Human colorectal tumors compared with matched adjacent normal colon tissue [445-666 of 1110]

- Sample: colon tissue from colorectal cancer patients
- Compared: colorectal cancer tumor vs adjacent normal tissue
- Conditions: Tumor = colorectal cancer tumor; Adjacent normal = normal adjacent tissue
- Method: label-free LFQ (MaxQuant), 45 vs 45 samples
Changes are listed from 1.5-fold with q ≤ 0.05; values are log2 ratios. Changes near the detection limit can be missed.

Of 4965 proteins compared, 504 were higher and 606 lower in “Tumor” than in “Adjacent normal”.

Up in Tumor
gene	log2_fold_change	q
RFC3	+0.9	4e-08
CTPS1	+0.9	2e-10
SQSTM1	+0.9	4e-08
EXOSC10	+0.9	9e-06
POLR1C	+0.9	4e-10
NAT10	+0.9	4e-11
NGDN	+0.9	0.03
ADNP	+0.9	0.0007
GLCE	+0.9	0.03
PPP1R14B	+0.9	0.02
POLE3	+0.9	0.004
PSMG1	+0.9	4e-09
HTATSF1	+0.9	1e-10
RFC4	+0.9	7e-10
SIL1	+0.9	0.01
RRM2	+0.9	0.0007
CTNNBL1	+0.9	2e-08
SLC12A2	+0.9	5e-08
RRP8	+0.9	0.03
PLOD3	+0.9	2e-12
NLN	+0.9	1e-09
SDCBP	+0.9	4e-08
RBM25	+0.9	4e-11
PUM1	+0.9	2e-06
AKAP1	+0.9	4e-08
PWP2	+0.9	2e-10
TNS3	+0.9	5e-05
PLOD1	+0.9	1e-08
HK3	+0.9	0.002
IMPDH2	+0.9	1e-12
XPO4	+0.9	4e-08
ELF1	+0.9	0.01
RRP9	+0.9	0.0002
PCNA	+0.9	3e-13
NOP9	+0.8	1e-10
RBM17	+0.8	2e-06
RPS29	+0.8	5e-08
NT5DC3	+0.8	0.007
EIF2S2	+0.8	8e-14
EIF4H	+0.8	7e-09
HMGB3	+0.8	1e-09
POP1	+0.8	0.003
RFC5	+0.8	4e-05
RPRD2	+0.8	2e-09
ANKHD1	+0.8	9e-09
FASTKD2	+0.8	1e-05
CSTF3	+0.8	1e-10
RPL39P5/RPL39	+0.8	6e-06
NOLC1	+0.8	2e-05
RCN3	+0.8	0.003
HNRNPA0	+0.8	1e-10
HSPA4L	+0.8	0.04
BZW2	+0.8	2e-12
TXLNA	+0.8	1e-09
TMEM63A	+0.8	0.0001
DPY30	+0.8	0.0001
TP53BP1	+0.8	6e-05
DHX30	+0.8	3e-08
NBEAL2	+0.8	2e-07
CNN2	+0.8	9e-10
GTF2F2	+0.8	2e-07
LAMC2	+0.8	9e-05
RBBP7	+0.8	1e-10
SRSF1	+0.8	6e-11
PPM1G	+0.8	3e-12
PRRC2A	+0.8	1e-07
SLC3A2	+0.8	3e-11
CSTF2	+0.8	1e-09
RPAP3	+0.8	1e-06
NFKB2	+0.8	7e-06
RCL1	+0.8	0.003
DDX28	+0.8	0.02
FAM50A	+0.8	4e-08
TRIM28	+0.8	9e-13
TRIR	+0.8	0.0003
NUP35	+0.8	4e-10
PAM16	+0.8	7e-09
GPRC5A	+0.8	0.0009
DIDO1	+0.8	0.02
WASHC2A	+0.8	2e-08
H1-2	+0.8	0.02
TEX10	+0.8	8e-08
MOCS3	+0.8	0.04
LASP1	+0.8	2e-08
PSME3IP1	+0.8	0.01
ENGASE	+0.8	0.008
GRB7	+0.8	0.02
CNPY3	+0.8	2e-06
STAU1	+0.8	7e-12
NOP16	+0.8	6e-05
ASCC3	+0.8	4e-07
DNAJC2	+0.8	3e-05
SLC4A1AP	+0.8	7e-05
HMGB1/HMGB1P1	+0.8	7e-11
NUP37	+0.8	2e-12
FKBP9	+0.8	6e-10
PTDSS1	+0.8	7e-07
VCPIP1	+0.8	2e-05
SRSF6	+0.8	2e-07
CARHSP1	+0.8	5e-13
NUP98	+0.8	6e-13
TOP1	+0.8	4e-12
TMCO1	+0.8	2e-07
HSPBP1	+0.8	1e-07
RPP30	+0.8	3e-09
SHMT2	+0.8	1e-11
RFC1	+0.8	0.001
PSME3	+0.8	3e-11
XPOT	+0.8	2e-09
RPL37A	+0.8	0.0002
FEN1	+0.8	5e-09

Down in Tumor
gene_name	log2_fold_change	q
CP	-1.0	8e-11
IGKV4-1	-1.0	1e-09
MEP1A	-1.0	5e-07
GPA33	-1.0	2e-08
CPQ	-1.0	6e-09
ABCB1	-1.0	0.0003
CTSL	-1.0	2e-08
ASAH1	-1.0	4e-11
GNG2	-1.0	6e-09
CD36	-1.0	0.0005
SUCLG2	-1.0	2e-11
GUCA2A	-1.0	0.0004
P0DOX2	-1.0	2e-07
HPX	-1.0	3e-11
A1BG	-1.0	4e-11
AKR1B1	-1.0	4e-10
DGLUCY	-1.0	6e-09
IQGAP2	-1.0	8e-11
UBE2C	-1.0	0.01
LIPA	-1.0	3e-08
C1QB	-1.0	1e-10
MXRA7	-1.0	4e-07
NT5E	-1.0	9e-06
A2M	-1.0	2e-10
COQ3	-1.0	0.0008
RENBP	-1.0	5e-07
IGLV1-51	-1.0	9e-06
GSTM3	-0.9	2e-08
SERPINA1	-0.9	7e-12
TMOD1	-0.9	7e-05
HAPLN1	-0.9	0.0001
FECH	-0.9	1e-08
CLIC2	-0.9	1e-09
CASD1	-0.9	0.0003
SDSL	-0.9	3e-08
UTRN	-0.9	6e-08
GPD1	-0.9	0.03
HLA-DQA1	-0.9	6e-05
MT-CO2	-0.9	3e-11
CTSZ	-0.9	4e-10
VAT1	-0.9	4e-13
TTR	-0.9	3e-11
PFN2	-0.9	6e-06
AFM	-0.9	9e-10
SERPINA3	-0.9	2e-09
SERPIND1	-0.9	1e-08
IGKC	-0.9	1e-11
S100A4	-0.9	4e-10
NDUFA12	-0.9	1e-10
CAPN5	-0.9	5e-08
HLA-DMB	-0.9	3e-08
RRAS	-0.9	1e-11
HECTD3	-0.9	6e-10
CD109	-0.9	0.0003
NDUFB8	-0.9	8e-11
FAS	-0.9	1e-07
NDUFB3	-0.9	1e-10
NDUFV2	-0.9	2e-11
AGT	-0.9	3e-10
ENDOD1	-0.9	1e-09
GNG7	-0.9	3e-07
NDUFC2/NDUFC2-KCTD14	-0.9	4e-10
FMO5	-0.9	6e-07
IL16	-0.9	3e-07
ITIH3	-0.9	0.0002
ITIH5	-0.9	7e-05
COX6C	-0.9	5e-08
ANK2	-0.9	0.0001
CNNM4	-0.9	3e-06
ALDH6A1	-0.9	4e-09
LRG1	-0.9	3e-09
NDUFA10	-0.9	8e-12
SLC44A1	-0.9	1e-07
PTGFRN	-0.9	3e-08
PTPRF	-0.9	2e-05
GC	-0.9	1e-10
ITGA3	-0.9	3e-08
TMEM119	-0.9	2e-05
SULT2B1	-0.9	0.009
RAB27A	-0.9	7e-08
ANXA13	-0.9	3e-05
PDCD4	-0.9	2e-08
APOA1	-0.9	1e-10
GDPD3	-0.9	0.0001
ACO2	-0.9	2e-13
FAM162A	-0.9	1e-07
COL28A1	-0.9	0.006
DOCK2	-0.9	5e-07
DAG1	-0.9	2e-13
LGALS9C/LGALS9B	-0.9	0.002
NDUFA13	-0.9	1e-12
TDP2	-0.9	6e-08
PRKAR1A	-0.9	2e-13
NDUFA9	-0.9	6e-12
NDUFB4	-0.9	4e-09
ENTPD1	-0.9	4e-07
NDUFS8	-0.9	2e-09
ITGA7	-0.9	0.03
NDUFA2	-0.9	5e-12
B3GNT7	-0.9	0.004
FCN3	-0.8	0.002
TLN2	-0.8	2e-08
PRNP	-0.8	2e-05
MT-CO3	-0.8	1e-06
PAPSS2	-0.8	6e-10
PGM1	-0.8	6e-12
IGLV3-25	-0.8	8e-06
MYADM	-0.8	5e-11
DHRS1	-0.8	6e-10
SDHD	-0.8	8e-07
FCGRT	-0.8	1e-11